# Mus musculus Urocanate hydratase (Uroc1) [Q8VC12]

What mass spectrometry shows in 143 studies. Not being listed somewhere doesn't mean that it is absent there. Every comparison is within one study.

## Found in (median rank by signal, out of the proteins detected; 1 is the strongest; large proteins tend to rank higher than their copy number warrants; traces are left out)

liver; #160 of 4400 (98 studies, middle half 110 to 220)
hepatocytes; #240 of 3900 (5 studies, 190 to 1100)
primary hepatocytes; #630 of 4900 (2 studies, 340 to 910)
glomeruli; #1400 of 9700 (1 study)
kidney; #990 of 4600 (24 studies, middle half 880 to 1200)
urine; #680 of 2000 (1 study)
kidney tubules; #1400 of 6100 (2 studies)
kidney (Mus musculus with Mouse kidney parvovirus); #1300 of 2100 (1 study)
glomerulus; #2400 of 5100 (2 studies, 2100 to 2600)
subcutaneous adipose tissue; #2800 of 6200 (2 studies, 2200 to 3400)
liver sinusoidal endothelial cells; #3200 of 6500 (1 study)
visceral adipose tissue; #3300 of 6400 (2 studies, 2600 to 4000)
skeletal muscle; #2900 of 4600 (1 study)
subcutaneous white adipose tissue; #4300 of 6900 (2 studies, 3200 to 5300)

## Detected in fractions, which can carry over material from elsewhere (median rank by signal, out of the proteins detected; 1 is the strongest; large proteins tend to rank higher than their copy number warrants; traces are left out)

liver, cytoplasm; #66 of 6600 (1 study)
liver, extracellular vesicles; #35 of 1400 (1 study)
liver, post-nuclear supernatant; #91 of 3800 (1 study)
liver, membranes; #130 of 3500 (1 study)
liver, nuclear extract; #200 of 6500 (1 study)
hepatocytes, culture medium; #100 of 1400 (1 study)
primary hepatocytes, culture medium; #210 of 2900 (1 study)
Melan-A cells, extracellular vesicles; #230 of 830 (1 study)
liver, mitochondria; #530 of 2700 (1 study)
liver, extracellular matrix; #610 of 2800 (1 study)
primary hepatocytes, insoluble fraction; #560 of 2200 (1 study)
liver, nucleus; #750 of 2800 (1 study)

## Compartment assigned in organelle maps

cytoplasm; liver

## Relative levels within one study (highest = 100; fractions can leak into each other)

liver 100, kidney 18, brain 10
liver 100, kidney 12, brain 10
liver 100, kidney 5

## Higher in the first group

blood plasma of UM-HET3 mice; caloric restriction vs control diet: 2-fold (n=26)
blood plasma of haptoglobin-knockout mice; 5 days after Trypanosoma brucei brucei infection vs before infection, in haptoglobin-knockout mice: quantified only in Hp-/-, infected (n=4)
kidney of C57BL/6J mice; 4 weeks vs 1 week of age: 9.6-fold (n=10)
liver of C57BL/6J mice; 4 weeks vs 1 week of age: 2.1-fold (n=10)
cytoplasmic fraction of livers from 3-month-old C57BL/6 mice; p62 T352A knock-in vs p62 wild type, both with hepatocyte Atg7 knockout: 2-fold

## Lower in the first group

kidney of mice with hepatocyte-specific Uox deletion and control mice; liver-specific Uox knockout vs control: 1.8-fold (n=6)
mitochondria isolated from liver of adult C3H/HeJ mice; DEN-induced tumor vs saline-treated liver: 2.1-fold (n=8)
mitochondria isolated from liver of adult C3H/HeJ mice; DEN-induced tumor vs nontumor tissue of DEN-treated mice: 1.6-fold (n=9)
livers of 5-week-old HyD-LIR flox/flox mice; hepatocyte-specific HyD-LIR-Venus expression (Alb-Cre) vs HyD-LIR flox/flox control without Cre: 2.4-fold
liver of mice; CDAHFD vs regular chow: 1.5-fold (n=6)
liver of LAP-tTA/tetO-MYC mice; MYC-driven hepatocellular carcinoma (MYC on) vs normal liver (MYC off): 2-fold (n=9)
liver of mice; advanced NASH (fibrotic) vs normal: 1.6-fold (n=8)
liver of mice; liver-specific Lonp1 knockout vs wild type: 3.7-fold (n=3)
cytoplasmic fraction of livers from 3-month-old C57BL/6 mice; hepatocyte-specific Atg7 knockout vs control: 2.2-fold
cytoplasmic fraction of livers from 3-month-old C57BL/6 mice; hepatocyte Atg7 knockout with p62 S351A vs control: 1.7-fold

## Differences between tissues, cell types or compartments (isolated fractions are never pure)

Mus musculus; kidney vs brain: 1.7-fold higher (n=2)
Mus musculus nuclear extract; kidney vs liver, ZT4: 22-fold lower (n=3)
Mus musculus nuclear extract; kidney vs liver, ZT7: 21-fold lower (n=3)
Mus musculus nuclear extract; kidney vs liver, ZT10: 5.1-fold lower (n=3)
hepatocytes sorted by CD73 and E-cadherin from mouse liver; lobule layer 8 vs lobule layer 1: 16-fold higher (n=5)
Mus musculus; liver vs brain: 9.6-fold higher (n=2)
Mus musculus; liver vs brain: 10-fold higher (n=2)
Mus musculus; lung vs kidney: quantified only in kidney (n=3)
Mus musculus membranes; lung vs liver: quantified only in Liver untreated (n=3)
Mus musculus nuclear extract; lung vs liver, ZT10: 300-fold lower (n=3)